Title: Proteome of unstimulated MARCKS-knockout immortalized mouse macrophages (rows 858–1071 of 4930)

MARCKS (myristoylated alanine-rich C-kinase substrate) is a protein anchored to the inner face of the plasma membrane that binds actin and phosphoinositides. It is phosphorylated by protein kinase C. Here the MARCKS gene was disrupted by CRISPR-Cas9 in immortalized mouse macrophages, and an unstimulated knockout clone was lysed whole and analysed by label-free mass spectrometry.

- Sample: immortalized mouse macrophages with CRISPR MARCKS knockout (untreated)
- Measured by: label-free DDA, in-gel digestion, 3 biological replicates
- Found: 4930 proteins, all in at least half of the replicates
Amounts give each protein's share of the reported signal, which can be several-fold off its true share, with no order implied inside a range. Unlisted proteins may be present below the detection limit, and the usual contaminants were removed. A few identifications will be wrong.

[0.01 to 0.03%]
Gene,Protein id
Acaa2,Q8BWT1
Acads,Q07417
Aco1,P28271
Adh5,P28474
Anxa7,Q07076
Ap1m1,P35585
Ap2a2,P17427
Ap2b1,Q9DBG3
Ap3b1,Q9Z1T1
Apoe,P08226
Atp6v0a1,Q9Z1G4
Atxn2l,Q7TQH0
Bax,Q07813
Bcat2,O35855
Bin1,O08539
Bud13,Q8R149
C1qbp,O35658
Cars1,Q9ER72
Casp3,P70677
Cbx3,P23198
Ccdc22,Q9JIG7
Ccdc47,Q9D024
Cdc42,P60766
Cdc73,Q8JZM7
Cers2,Q924Z4
Cmtr1,Q9DBC3
Cope,O89079
Coro1b,Q9WUM3
Csnk2a1,Q60737
Cyb5b,Q9CQX2
Dctn1,O08788
Ddx18,Q8K363
Ddx3x,Q62167
Ddx42,Q810A7
Dhodh,O35435
Dis3,Q9CSH3
Dlg1,Q811D0
Dnaja2,Q9QYJ0
Dnttip2,Q8R2M2
Dpp3,Q99KK7
Drg1,P32233
Dstn,Q9R0P5
Dync1li1,Q8R1Q8
Eif4h,Q9WUK2
Eif5,P59325
Eif5b,Q05D44
Elob,P62869
Emg1,O35130
Ergic1,Q9DC16
Ero1a,Q8R180
Esyt2,Q3TZZ7
FAM120A,Q6A0A9
Fip1l1,Q9D824
Fkbp3,Q62446
Fmnl1,Q9JL26
Frmd8,Q3UFK8
Fsaf1,Q8CIL4
Fxr1,Q61584
Galk1,Q9R0N0
Gatm,Q9D964
Get3,O54984
Gfm1,Q8K0D5
Glod4,Q9CPV4
Gls,D3Z7P3
Gnl3,Q8CI11
Grb2,Q60631
Gripap1,Q8VD04
Grk2,Q99MK8
Grpel1,Q99LP6
Gsdmd,Q9D8T2
Gstp1,P19157
Gtf2i,Q9ESZ8
H2-D1,P01899
H2aj,Q8R1M2
Hcfc1,Q61191
Hdac1,O09106
Hgs,Q99LI8
Hnrnpll,Q921F4
Hsd17b10,O08756
Htra2,Q9JIY5
Iars2,Q8BIJ6
Ifi204,P0DOV2
Impa1,O55023
Ipo9,Q91YE6
Isyna1,Q9JHU9
Itgb2,P11835
Itpa,Q9D892
Kgd4,Q9CQX8
Larp1,Q6ZQ58
Lasp1,Q61792
Letm1,Q9Z2I0
Lman2,Q9DBH5
Lmnb2,P21619
Lnpep,Q8C129
Lrch3,Q8BVU0
M6pr,P24668
Manf,Q9CXI5
Map2k2,Q63932
Mif,P34884
Mocs3,A2BDX3
Mpst,Q99J99
Mri1,Q9CQT1
Mrps22,Q9CXW2
Mrto4,Q9D0I8
Msh2,P43247
Mtatp8,P03930
Mtrex,Q9CZU3
Naa25,Q8BWZ3
Naa35,Q6PHQ8
Naa50,Q6PGB6
Ncapd2,Q8K2Z4
Ncbp1,Q3UYV9
Ncf4,P97369
Ncln,Q8VCM8
Ndufa9,Q9DC69
Ndufv1,Q91YT0
Nmd3,Q99L48
Nob1,Q8BW10
Nolc1,E9Q5C9
Nop14,Q8R3N1
Nrdc,Q8BHG1
Nup155,Q99P88
Nup50,Q9JIH2
Ogt,Q8CGY8
Otud7b,B2RUR8
Oxct1,Q9D0K2
Pdcd11,Q6NS46
Pds5a,Q6A026
Pdxk,Q8K183
Pfkl,P12382
Pfkp,Q9WUA3
Pigs,Q6PD26
Pitpnb,P53811
Plek,Q9JHK5
Pmm2,Q9Z2M7
Pmpca,Q9DC61
Ppp1r7,Q3UM45
Ppp2ca,P63330
Prdx4,O08807
Prkar1a,Q9DBC7
Prkcd,P28867
Prmt6,Q6NZB1
Prpf3,Q922U1
Prpf31,Q8CCF0
Prps2,Q9CS42
Psmb6,Q60692
Psmb8,P28063
Psmd14,O35593
Ptk2b,Q9QVP9
Ptprc,P06800
Pum3,Q8BKS9
Qdpr,Q8BVI4
Rab32,Q9CZE3
Rab3gap2,Q8BMG7
Rbbp4,Q60972
Rcc1,Q8VE37
Rdx,P26043
Renbp,P82343
Romo1,P60603
Rpl19,P84099
Rpl35,Q6ZWV7
Rpl7l1,Q9D8M4
Rps15,P62843
Rps24,P62849
Samm50,Q8BGH2
Sbds,P70122
Scpep1,Q920A5
Septin11,Q8C1B7
Septin9,Q80UG5
Sf3a3,Q9D554
Shmt1,P50431
Slc16a1,P53986
Smc2,Q8CG48
Snrnp40,Q6PE01
Sod2,P09671
Spr,Q64105
Srsf10,Q9R0U0
Ssr1,Q9CY50
Ssr4,Q62186
Stk4,Q9JI11
Stom,P54116
Sucla2,Q9Z2I9
Supt16h,Q920B9
Swap70,Q6A028
Tecr,Q9CY27
Tmed10,Q9D1D4
Tmem214,Q8BM55
Tmpo,Q61033
Tnpo3,Q6P2B1
Tomm40,Q9QYA2
Tpd52,Q62393
Trip13,Q3UA06
Tuba4a,P68368
Twf1,Q91YR1
Ubap2l,Q80X50
Ube2d3,P61079
Ube2k,P61087
Ubr4,A2AN08
Uhrf1,Q8VDF2
Uso1,Q9Z1Z0
Utp6,Q8VCY6
Uvrag,Q8K245
Vapb,Q9QY76
Vasp,P70460
Vps4b,P46467
Washc4,Q3UMB9
Washc5,Q8C2E7
Wdr75,Q3U821
Wdr82,Q8BFQ4
Wtap,Q9ER69
Xpo5,Q924C1
Xpo7,Q9EPK7
Yme1l1,O88967
Ywhaq,P68254